## UNC84B (UNC84B protein) in Bos taurus [A6QLV1]

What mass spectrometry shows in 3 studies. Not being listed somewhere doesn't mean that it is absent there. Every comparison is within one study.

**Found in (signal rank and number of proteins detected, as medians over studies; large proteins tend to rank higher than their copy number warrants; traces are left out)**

cumulus cells; rank 500 of 2100 (1 study)
testis; rank 1300 of 4400 (1 study)
anterior pituitary; rank 1300 of 3800 (1 study)